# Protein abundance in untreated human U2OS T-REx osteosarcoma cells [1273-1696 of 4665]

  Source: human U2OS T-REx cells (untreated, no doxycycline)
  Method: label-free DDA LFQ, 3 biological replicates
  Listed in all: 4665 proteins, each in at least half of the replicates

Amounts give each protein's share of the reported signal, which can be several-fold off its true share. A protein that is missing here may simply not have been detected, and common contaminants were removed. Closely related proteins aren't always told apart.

rank	gene name	name	abundance (ppm)
1273	PRKAR1A	cAMP-dependent protein kinase type I-alpha regulatory subunit	91
1274	SUPT5H	Transcription elongation factor SPT5	90
1275	HEBP1	Heme-binding protein 1	90
1276	GBF1	Golgi-specific brefeldin A-resistance guanine nucleotide exchange factor 1	90
1277	MRPS22	Small ribosomal subunit protein mS22	90
1278	DDX39A	ATP-dependent RNA helicase DDX39A	89
1279	CHMP4B	Charged multivesicular body protein 4b	89
1280	RBM3	RNA-binding protein 3	89
1281	RBM4/RBM4B	RNA-binding protein 4	89
1282	CBX3	Chromobox protein homolog 3	89
1283	UFC1	Ubiquitin-fold modifier-conjugating enzyme 1	89
1284	PRIM2	DNA primase large subunit	89
1285	TSFM	Elongation factor Ts, mitochondrial	89
1286	DAP3	Small ribosomal subunit protein mS29	89
1287	MYO6	Unconventional myosin-VI	89
1288	SLK	STE20-like serine/threonine-protein kinase	89
1289	VPS4B	Vacuolar protein sorting-associated protein 4B	88
1290	FAM114A2	Protein FAM114A2	88
1291	OGT	UDP-N-acetylglucosamine--peptide N-acetylglucosaminyltransferase 110 kDa subunit	88
1292	PRPSAP2	Phosphoribosyl pyrophosphate synthase-associated protein 2	87
1293	FKBP2	Peptidyl-prolyl cis-trans isomerase FKBP2	87
1294	TXNDC12	Thioredoxin domain-containing protein 12	87
1295	FARSA	Phenylalanine--tRNA ligase alpha subunit	87
1296	CLPX	ATP-dependent clpX-like chaperone, mitochondrial	87
1297	MRE11	Double-strand break repair protein MRE11	87
1298	DENR	Density-regulated protein	87
1299	TRIP10	Cdc42-interacting protein 4	87
1300	ENSA	Alpha-endosulfine	87
1301	GFM1	Elongation factor G, mitochondrial	86
1302	PITPNA	Phosphatidylinositol transfer protein alpha isoform	86
1303	CPSF7	Cleavage and polyadenylation specificity factor subunit 7	86
1304	DIS3	Exosome complex exonuclease RRP44	86
1305	UNC45A	Protein unc-45 homolog A	86
1306	S100A16	Protein S100-A16	86
1307	LONP1	Lon protease homolog, mitochondrial	86
1308	NUCB2	Nucleobindin-2	86
1309	EIF4A2	Eukaryotic initiation factor 4A-II	86
1310	RNMT	mRNA cap guanine-N(7) methyltransferase	86
1311	TPP2	Tripeptidyl-peptidase 2	86
1312	NUP37	Nucleoporin Nup37	85
1313	CKS1B	Cyclin-dependent kinases regulatory subunit 1	85
1314	NT5DC1	5'-nucleotidase domain-containing protein 1	85
1315	SNW1	SNW domain-containing protein 1	85
1316	UBA3	NEDD8-activating enzyme E1 catalytic subunit	85
1317	COPS8	COP9 signalosome complex subunit 8	85
1318	ATP5MK	ATP synthase F(0) complex subunit k, mitochondrial	85
1319	M6PR	Cation-dependent mannose-6-phosphate receptor	85
1320	FAH	Fumarylacetoacetase	85
1321	ERBIN	Erbin	85
1322	SGPL1	Sphingosine-1-phosphate lyase 1	84
1323	H2AC20/H2AC18	Histone H2A type 2-C	84
1324	EDF1	Endothelial differentiation-related factor 1	84
1325	PPP1CB	Serine/threonine-protein phosphatase PP1-beta catalytic subunit	84
1326	CDO1	Cysteine dioxygenase type 1	84
1327	PTK2	Focal adhesion kinase 1	84
1328	PTPN2	Tyrosine-protein phosphatase non-receptor type 2	84
1329	DPY30	Protein dpy-30 homolog	84
1330	RELA	Transcription factor p65	84
1331	ATP5MJ	ATP synthase F(0) complex subunit j, mitochondrial	84
1332	BRAT1	Integrator complex assembly factor BRAT1	84
1333	SCRIB	Protein scribble homolog	83
1334	HNRNPDL	Heterogeneous nuclear ribonucleoprotein D-like	83
1335	TRMT5	tRNA (guanine(37)-N(1))-methyltransferase	83
1336	CLIP1	CAP-Gly domain-containing linker protein 1	83
1337	TACC3	Transforming acidic coiled-coil-containing protein 3	83
1338	UTRN	Utrophin	83
1339	ITGAV	Integrin alpha-V	83
1340	OSBP	Oxysterol-binding protein 1	83
1341	PDLIM5	PDZ and LIM domain protein 5	83
1342	UBE2S	Ubiquitin-conjugating enzyme E2 S	83
1343	PTCD1	Pentatricopeptide repeat-containing protein 1, mitochondrial	82
1344	RPL37	Large ribosomal subunit protein eL37	82
1345	FUS	RNA-binding protein FUS	82
1346	RAE1	mRNA export factor RAE1	82
1347	MRPS5	Small ribosomal subunit protein uS5m	82
1348	PMM2	Phosphomannomutase 2	82
1349	DCXR	L-xylulose reductase	82
1350	GSDMD	Gasdermin-D	82
1351	RAB2A	Ras-related protein Rab-2A	82
1352	EWSR1	RNA-binding protein EWS	81
1353	PRIM1	DNA primase small subunit	81
1354	NT5C2	Cytosolic purine 5'-nucleotidase	81
1355	SNX3	Sorting nexin-3	81
1356	IGBP1	Immunoglobulin-binding protein 1	81
1357	CIT	Citron Rho-interacting kinase	81
1358	CSTF3	Cleavage stimulation factor subunit 3	81
1359	CPSF3	Cleavage and polyadenylation specificity factor subunit 3	81
1360	NEDD8-MDP1	Magnesium-dependent phosphatase 1	81
1361	TBCD	Tubulin-specific chaperone D	81
1362	TUBA1A	Tubulin alpha-1A chain	81
1363	OGA	Protein O-GlcNAcase	81
1364	FAM50A	Protein FAM50A	81
1365	SNX5	Sorting nexin-5	80
1366	NAXE	NAD(P)H-hydrate epimerase	80
1367	MTCH2	Mitochondrial carrier homolog 2	80
1368	RAD50	DNA repair protein RAD50	80
1369	ATP5F1D	ATP synthase F(1) complex subunit delta, mitochondrial	80
1370	PLOD1	Procollagen-lysine,2-oxoglutarate 5-dioxygenase 1	80
1371	EEF1E1	Eukaryotic translation elongation factor 1 epsilon-1	80
1372	RSU1	Ras suppressor protein 1	80
1373	PSMD10	26S proteasome non-ATPase regulatory subunit 10	80
1374	P4HA2	Prolyl 4-hydroxylase subunit alpha-2	80
1375	LRRC20	Leucine-rich repeat-containing protein 20	79
1376	FTO	Alpha-ketoglutarate-dependent dioxygenase FTO	79
1377	SMARCC1	SWI/SNF complex subunit SMARCC1	79
1378	HADH	Hydroxyacyl-coenzyme A dehydrogenase, mitochondrial	79
1379	LETM1	Mitochondrial proton/calcium exchanger protein	79
1380	PPFIBP1	Liprin-beta-1	79
1381	NAE1	NEDD8-activating enzyme E1 regulatory subunit	79
1382	COPZ1	Coatomer subunit zeta-1	79
1383	MVD	Diphosphomevalonate decarboxylase	79
1384	CORO1B	Coronin-1B	79
1385	ACACA	Acetyl-CoA carboxylase 1	79
1386	ATP5F1E/ATP5F1EP2	ATP synthase F(1) complex subunit epsilon, mitochondrial	79
1387	MYCBP	c-Myc-binding protein	79
1388	HSDL2	Hydroxysteroid dehydrogenase-like protein 2	78
1389	BPNT1	3'(2'),5'-bisphosphate nucleotidase 1	78
1390	EFL1	Elongation factor-like GTPase 1	78
1391	NNT	NAD(P) transhydrogenase, mitochondrial	78
1392	RTN4	Reticulon-4	78
1393	PQBP1	Polyglutamine-binding protein 1	78
1394	UBE2R2	Ubiquitin-conjugating enzyme E2 R2	78
1395	TFAM	Transcription factor A, mitochondrial	78
1396	CCNB1	G2/mitotic-specific cyclin-B1	78
1397	AIFM1	Apoptosis-inducing factor 1, mitochondrial	78
1398	PUS7	Pseudouridylate synthase 7 homolog	78
1399	JPT2	Jupiter microtubule associated homolog 2	77
1400	AP3B1	AP-3 complex subunit beta-1	77
1401	SMAP	Small acidic protein	77
1402	UBLCP1	Ubiquitin-like domain-containing CTD phosphatase 1	77
1403	SAMHD1	Deoxynucleoside triphosphate triphosphohydrolase SAMHD1	77
1404	L2HGDH	L-2-hydroxyglutarate dehydrogenase, mitochondrial	77
1405	PAGE2/PAGE2B	P antigen family member 2	77
1406	GOLGB1	Golgin subfamily B member 1	77
1407	SPCS2	Signal peptidase complex subunit 2	77
1408	AKR7A2	Aflatoxin B1 aldehyde reductase member 2	77
1409	MYH14	Myosin-14	77
1410	CISD1	CDGSH iron-sulfur domain-containing protein 1	77
1411	ACOX1	Peroxisomal acyl-coenzyme A oxidase 1	77
1412	ARL3	ADP-ribosylation factor-like protein 3	76
1413	CARM1	Histone-arginine methyltransferase CARM1	76
1414	TSR1	Pre-rRNA-processing protein TSR1 homolog	76
1415	THOP1	Thimet oligopeptidase	76
1416	MRC2	C-type mannose receptor 2	76
1417	IFIT5	Interferon-induced protein with tetratricopeptide repeats 5	76
1418	RFC3	Replication factor C subunit 3	76
1419	MAD2L1	Mitotic spindle assembly checkpoint protein MAD2A	76
1420	XPO7	Exportin-7	76
1421	GALK1	Galactokinase	76
1422	SEPTIN8	Septin-8	76
1423	ATP5ME	ATP synthase F(0) complex subunit e, mitochondrial	75
1424	GLRX	Glutaredoxin-1	75
1425	RAB34	Ras-related protein Rab-34	75
1426	HIBCH	3-hydroxyisobutyryl-CoA hydrolase, mitochondrial	75
1427	CHMP5	Charged multivesicular body protein 5	75
1428	RAP1GDS1	Rap1 GTPase-GDP dissociation stimulator 1	75
1429	COPG2	Coatomer subunit gamma-2	75
1430	PPP1R12A	Protein phosphatase 1 regulatory subunit 12A	75
1431	PREP	Prolyl endopeptidase	75
1432	MYO1B	Unconventional myosin-Ib	75
1433	OCIAD1	OCIA domain-containing protein 1	74
1434	RAB3GAP1	Rab3 GTPase-activating protein catalytic subunit	74
1435	ATP1B3	Sodium/potassium-transporting ATPase subunit beta-3	74
1436	RAB21	Ras-related protein Rab-21	74
1437	SEC16A	Protein transport protein Sec16A	74
1438	SNRPG/SNRPGP15	Small nuclear ribonucleoprotein G	74
1439	RBM39	RNA-binding protein 39	74
1440	AP1B1	AP-1 complex subunit beta-1	74
1441	MRPL39	Large ribosomal subunit protein mL39	74
1442	DHX30	ATP-dependent RNA helicase DHX30	74
1443	SRRM1	Serine/arginine repetitive matrix protein 1	74
1444	GNAI2	Guanine nucleotide-binding protein G(i) subunit alpha-2	73
1445	WDR5	WD repeat-containing protein 5	73
1446	CNOT1	CCR4-NOT transcription complex subunit 1	73
1447	DNAAF5	Dynein axonemal assembly factor 5	73
1448	PRKAG1	5'-AMP-activated protein kinase subunit gamma-1	73
1449	RAB35	Ras-related protein Rab-35	73
1450	SNRPE	Small nuclear ribonucleoprotein E	73
1451	DAGLB	Diacylglycerol lipase-beta	73
1452	CRYAB	Alpha-crystallin B chain	73
1453	NUP214	Nuclear pore complex protein Nup214	73
1454	NHLRC2	NHL repeat-containing protein 2	73
1455	SNX1	Sorting nexin-1	73
1456	HNRNPAB	Heterogeneous nuclear ribonucleoprotein A/B	72
1457	CORO7	Coronin-7	72
1458	RANBP3	Ran-binding protein 3	72
1459	QNG1	Queuosine 5'-phosphate N-glycosylase/hydrolase	72
1460	SERPINB6	Serpin B6	72
1461	PDCD6	Programmed cell death protein 6	72
1462	CAST	Calpastatin	72
1463	MRPS7	Small ribosomal subunit protein uS7m	72
1464	LYPLA1	Acyl-protein thioesterase 1	72
1465	OSBPL1A	Oxysterol-binding protein-related protein 1	72
1466	PTRHD1	Putative peptidyl-tRNA hydrolase PTRHD1	71
1467	CTSA	Lysosomal protective protein	71
1468	RNF114	E3 ubiquitin-protein ligase RNF114	71
1469	CDK6	Cyclin-dependent kinase 6	71
1470	COMMD4	COMM domain-containing protein 4	71
1471	THUMPD1	THUMP domain-containing protein 1	71
1472	MRTO4	mRNA turnover protein 4 homolog	71
1473	STRN	Striatin	71
1474	ATXN10	Ataxin-10	71
1475	MRPL15	Large ribosomal subunit protein uL15m	71
1476	RIC8A	Chaperone Ric-8A	71
1477	LTN1	E3 ubiquitin-protein ligase listerin	70
1478	TFG	Protein TFG	70
1479	MRPL11	Large ribosomal subunit protein uL11m	70
1480	NUF2	Kinetochore protein Nuf2	70
1481	OGFOD1	Prolyl 3-hydroxylase OGFOD1	70
1482	LANCL1	Glutathione S-transferase LANCL1	70
1483	ATP5IF1	ATPase inhibitor, mitochondrial	70
1484	PDLIM7	PDZ and LIM domain protein 7	70
1485	RB1	Retinoblastoma-associated protein	70
1486	PRKAA1	5'-AMP-activated protein kinase catalytic subunit alpha-1	70
1487	RCN2	Reticulocalbin-2	69
1488	NCOR2	Nuclear receptor corepressor 2	69
1489	PDPR	Pyruvate dehydrogenase phosphatase regulatory subunit, mitochondrial	69
1490	GBE1	1,4-alpha-glucan-branching enzyme	69
1491	DNM1	Dynamin-1	69
1492	LRRC40	Leucine-rich repeat-containing protein 40	69
1493	WBP2	WW domain-binding protein 2	69
1494	PODXL	Podocalyxin	69
1495	SUPT6H	Transcription elongation factor SPT6	69
1496	TNKS1BP1	182 kDa tankyrase-1-binding protein	69
1497	CTNNBL1	Beta-catenin-like protein 1	69
1498	ENY2	Transcription and mRNA export factor ENY2	69
1499	LRRFIP1	Leucine-rich repeat flightless-interacting protein 1	69
1500	C11orf68	UPF0696 protein C11orf68	69
1501	TMEM109	Voltage-gated monoatomic cation channel TMEM109	68
1502	UBR5	E3 ubiquitin-protein ligase UBR5	68
1503	PLCG1	1-phosphatidylinositol 4,5-bisphosphate phosphodiesterase gamma-1	68
1504	TECR	Very-long-chain enoyl-CoA reductase	68
1505	LANCL2	LanC-like protein 2	68
1506	NCKAP1	Nck-associated protein 1	68
1507	SNRPB2	U2 small nuclear ribonucleoprotein B''	68
1508	DYNLL2	Dynein light chain 2, cytoplasmic	68
1509	TRMT1	tRNA (guanine(26)-N(2))-dimethyltransferase	68
1510	HNRNPC	Heterogeneous nuclear ribonucleoproteins C1/C2	67
1511	ARPC5	Actin-related protein 2/3 complex subunit 5	67
1512	CLASP1	CLIP-associating protein 1	67
1513	EXOC7	Exocyst complex component 7	67
1514	ATP1B1	Sodium/potassium-transporting ATPase subunit beta-1	67
1515	SRP19	Signal recognition particle 19 kDa protein	67
1516	PIN4	Peptidyl-prolyl cis-trans isomerase NIMA-interacting 4	67
1517	DYNC1LI2	Cytoplasmic dynein 1 light intermediate chain 2	67
1518	MARCKSL1	MARCKS-related protein	67
1519	MOGS	Mannosyl-oligosaccharide glucosidase	67
1520	EML4	Echinoderm microtubule-associated protein-like 4	67
1521	PDCL3	Phosducin-like protein 3	67
1522	PCLAF	PCNA-associated factor	67
1523	COMT	Catechol O-methyltransferase	67
1524	LUC7L3	Luc7-like protein 3	67
1525	DUSP12	Dual specificity protein phosphatase 12	67
1526	RPAP3	RNA polymerase II-associated protein 3	66
1527	SEC23B	Protein transport protein Sec23B	66
1528	RAVER1	Ribonucleoprotein PTB-binding 1	66
1529	PYCR3	Pyrroline-5-carboxylate reductase 3	66
1530	CIP2A	Protein CIP2A	66
1531	IGF2R	Cation-independent mannose-6-phosphate receptor	66
1532	UBE2E1	Ubiquitin-conjugating enzyme E2 E1	66
1533	CPNE1	Copine-1	66
1534	GPKOW	G-patch domain and KOW motifs-containing protein	66
1535	PACSIN2	Protein kinase C and casein kinase substrate in neurons protein 2	66
1536	UBE2T	Ubiquitin-conjugating enzyme E2 T	66
1537	ARFGAP2	ADP-ribosylation factor GTPase-activating protein 2	66
1538	GPX8	Probable glutathione peroxidase 8	65
1539	SQSTM1	Sequestosome-1	65
1540	NIPSNAP2	Protein NipSnap homolog 2	65
1541	DARS2	Aspartate--tRNA ligase, mitochondrial	65
1542	MRPL4	Large ribosomal subunit protein uL4m	65
1543	CFAP20	Cilia- and flagella-associated protein 20	65
1544	STUB1	E3 ubiquitin-protein ligase CHIP	65
1545	SLC25A24	Mitochondrial adenyl nucleotide antiporter SLC25A24	65
1546	GCLM	Glutamate--cysteine ligase regulatory subunit	65
1547	NUDT11	Diphosphoinositol polyphosphate phosphohydrolase 3-beta	65
1548	CRABP2	Cellular retinoic acid-binding protein 2	65
1549	SFXN3	Sideroflexin-3	64
1550	GNS	N-acetylglucosamine-6-sulfatase	64
1551	TTC4	Tetratricopeptide repeat protein 4	64
1552	MLH1	DNA mismatch repair protein Mlh1	64
1553	TBCE	Tubulin-specific chaperone E	64
1554	TTN	Titin	64
1555	ZRANB2	Zinc finger Ran-binding domain-containing protein 2	64
1556	CSNK1A1	Casein kinase I isoform alpha	64
1557	ATL2	Atlastin-2	64
1558	PHPT1	14 kDa phosphohistidine phosphatase	64
1559	SLC4A1AP	Kanadaptin	64
1560	HNRNPR	Heterogeneous nuclear ribonucleoprotein R	64
1561	SUMF2	Inactive C-alpha-formylglycine-generating enzyme 2	64
1562	U2SURP	U2 snRNP-associated SURP motif-containing protein	64
1563	PGLS	6-phosphogluconolactonase	64
1564	PTGR2	Prostaglandin reductase 2	64
1565	TMEM43	Transmembrane protein 43	64
1566	DDAH1	N(G),N(G)-dimethylarginine dimethylaminohydrolase 1	64
1567	EIF1AX/EIF1AY	Eukaryotic translation initiation factor 1A, X-chromosomal	64
1568	PSMF1	Proteasome inhibitor PI31 subunit	64
1569	GTF2F2	General transcription factor IIF subunit 2	63
1570	MRPS16	Small ribosomal subunit protein bS16m	63
1571	GYG1	Glycogenin-1	63
1572	RBX1	E3 ubiquitin-protein ligase RBX1	63
1573	SPCS3	Signal peptidase complex subunit 3	63
1574	DDB2	DNA damage-binding protein 2	63
1575	CTBP2	C-terminal-binding protein 2	63
1576	BUD31	Protein BUD31 homolog	62
1577	RAB18	Ras-related protein Rab-18	62
1578	HIBADH	3-hydroxyisobutyrate dehydrogenase, mitochondrial	62
1579	TACO1	Translational activator of cytochrome c oxidase 1	62
1580	HBS1L	HBS1-like protein	62
1581	NUP133	Nuclear pore complex protein Nup133	62
1582	ERCC6L	DNA excision repair protein ERCC-6-like	62
1583	P3H1	Prolyl 3-hydroxylase 1	62
1584	PSME3IP1	PSME3-interacting protein	62
1585	DDX47	Probable ATP-dependent RNA helicase DDX47	62
1586	RNF20	E3 ubiquitin-protein ligase BRE1A	62
1587	ALDH6A1	Methylmalonate-semialdehyde/malonate-semialdehyde dehydrogenase [acylating], mitochondrial	62
1588	ZC3H15	Zinc finger CCCH domain-containing protein 15	61
1589	MESD	LRP chaperone MESD	61
1590	PRRC2C	Protein PRRC2C	61
1591	ABHD10	Palmitoyl-protein thioesterase ABHD10, mitochondrial	61
1592	DLGAP5	Disks large-associated protein 5	61
1593	COMMD8	COMM domain-containing protein 8	61
1594	TTC1	Tetratricopeptide repeat protein 1	61
1595	HNRNPA0	Heterogeneous nuclear ribonucleoprotein A0	61
1596	PGM3	Phosphoacetylglucosamine mutase	61
1597	PPP2R5D	Serine/threonine-protein phosphatase 2A 56 kDa regulatory subunit delta isoform	61
1598	LSM12	Protein LSM12	61
1599	RPL39P5/RPL39	Putative ribosomal protein eL39-like 5	61
1600	MRPL1	Large ribosomal subunit protein uL1m	60
1601	CHMP1A	Charged multivesicular body protein 1a	60
1602	PPM1F	Protein phosphatase 1F	60
1603	ENOPH1	Enolase-phosphatase E1	60
1604	POLR2H	DNA-directed RNA polymerases I, II, and III subunit RPABC3	60
1605	NEDD8	Ubiquitin-like protein NEDD8	60
1606	NDUFS1	NADH-ubiquinone oxidoreductase 75 kDa subunit, mitochondrial	60
1607	RMDN1	Regulator of microtubule dynamics protein 1	60
1608	TIMM50	Mitochondrial import inner membrane translocase subunit TIM50	60
1609	ILKAP	Integrin-linked kinase-associated serine/threonine phosphatase 2C	60
1610	EMG1	Ribosomal RNA small subunit methyltransferase NEP1	59
1611	PRPSAP1	Phosphoribosyl pyrophosphate synthase-associated protein 1	59
1612	HSD17B12	Very-long-chain 3-oxoacyl-CoA reductase	59
1613	ASPH	Aspartyl/asparaginyl beta-hydroxylase	59
1614	MCCC2	Methylcrotonoyl-CoA carboxylase beta chain, mitochondrial	59
1615	FAHD2A	Oxaloacetate tautomerase FAHD2A, mitochondrial	59
1616	RRM2B	Ribonucleoside-diphosphate reductase subunit M2 B	59
1617	TOR1AIP1	Torsin-1A-interacting protein 1	59
1618	CKMT1A	Creatine kinase U-type, mitochondrial	59
1619	CDC20	Cell division cycle protein 20 homolog	59
1620	DNAJC13	DnaJ homolog subfamily C member 13	59
1621	TXNDC9	Thioredoxin domain-containing protein 9	59
1622	NEMF	Ribosome quality control complex subunit NEMF	59
1623	PTCD3	Small ribosomal subunit protein mS39	59
1624	ARMT1	Damage-control phosphatase ARMT1	59
1625	MRPS23	Small ribosomal subunit protein mS23	59
1626	PLIN2	Perilipin-2	59
1627	NUDCD2	NudC domain-containing protein 2	58
1628	IRGQ	Immunity-related GTPase family Q protein	58
1629	MAP2K2	Dual specificity mitogen-activated protein kinase kinase 2	58
1630	NDUFAB1	Acyl carrier protein, mitochondrial	58
1631	WDHD1	WD repeat and HMG-box DNA-binding protein 1	58
1632	UBQLN4	Ubiquilin-4	58
1633	FAM91A1	Protein FAM91A1	58
1634	ETHE1	Persulfide dioxygenase ETHE1, mitochondrial	58
1635	UQCRQ	Cytochrome b-c1 complex subunit 8	58
1636	MLEC	Malectin	58
1637	NUDCD1	NudC domain-containing protein 1	57
1638	TRAF2	TNF receptor-associated factor 2	57
1639	RBM27	RNA-binding protein 27	57
1640	GGH	Gamma-glutamyl hydrolase	57
1641	ADPRS	ADP-ribosylhydrolase ARH3	57
1642	COMMD2	COMM domain-containing protein 2	57
1643	GBA1	Lysosomal acid glucosylceramidase	57
1644	MCAM	Cell surface glycoprotein MUC18	57
1645	MAD1L1	Mitotic spindle assembly checkpoint protein MAD1	57
1646	LSM5	U6 snRNA-associated Sm-like protein LSm5	56
1647	XPOT	Exportin-T	56
1648	HIGD1A	HIG1 domain family member 1A, mitochondrial	56
1649	NIF3L1	NIF3-like protein 1	56
1650	PTP4A2	Protein tyrosine phosphatase type IVA 2	56
1651	NDUFA4	Cytochrome c oxidase subunit NDUFA4	56
1652	PELO	Protein pelota homolog	56
1653	CIAO2B	Cytosolic iron-sulfur assembly component 2B	56
1654	DHCR24	Delta(24)-sterol reductase	56
1655	POLR2E	DNA-directed RNA polymerases I, II, and III subunit RPABC1	56
1656	SHMT1	Serine hydroxymethyltransferase, cytosolic	56
1657	PLOD2	Procollagen-lysine,2-oxoglutarate 5-dioxygenase 2	56
1658	CDC5L	Cell division cycle 5-like protein	56
1659	MRPL37	Large ribosomal subunit protein mL37	56
1660	GCLC	Glutamate--cysteine ligase catalytic subunit	56
1661	FXR1	RNA-binding protein FXR1	56
1662	GOLPH3	Golgi phosphoprotein 3	56
1663	SCYL1	N-terminal kinase-like protein	56
1664	CRIP2	Cysteine-rich protein 2	55
1665	ARAP3	Arf-GAP with Rho-GAP domain, ANK repeat and PH domain-containing protein 3	55
1666	KNSTRN	Small kinetochore-associated protein	55
1667	CNN1	Calponin-1	55
1668	NIT1	Deaminated glutathione amidase	55
1669	QRICH1	Transcriptional regulator QRICH1	55
1670	TPP1	Tripeptidyl-peptidase 1	55
1671	PCYOX1	Prenylcysteine oxidase 1	55
1672	PHF5A	PHD finger-like domain-containing protein 5A	55
1673	TJP2	Tight junction protein 2	55
1674	MAP1LC3B/MAP1LC3B2	Microtubule-associated protein 1 light chain 3 beta	55
1675	QDPR	Dihydropteridine reductase	55
1676	PLXNA1	Plexin-A1	55
1677	PDE12	2',5'-phosphodiesterase 12	55
1678	SEC24B	Protein transport protein Sec24B	54
1679	TST	Thiosulfate sulfurtransferase	54
1680	ITGA6	Integrin alpha-6	54
1681	HNRNPA3	Heterogeneous nuclear ribonucleoprotein A3	54
1682	YTHDF1	YTH domain-containing family protein 1	54
1683	NUP85	Nuclear pore complex protein Nup85	54
1684	CSRP2	Cysteine and glycine-rich protein 2	54
1685	MRPS2	Small ribosomal subunit protein uS2m	54
1686	CTTNBP2NL	CTTNBP2 N-terminal-like protein	54
1687	CD151	CD151 antigen	54
1688	MAPK8	Mitogen-activated protein kinase 8	54
1689	CSTF1	Cleavage stimulation factor subunit 1	54
1690	CDK5RAP2	CDK5 regulatory subunit-associated protein 2	53
1691	SCCPDH	Saccharopine dehydrogenase-like oxidoreductase	53
1692	DDX17	Probable ATP-dependent RNA helicase DDX17	53
1693	NEK7	Serine/threonine-protein kinase Nek7	53
1694	TM9SF3	Transmembrane 9 superfamily member 3	53
1695	NELFA	Negative elongation factor A	53
1696	VPS4A	Vacuolar protein sorting-associated protein 4A	53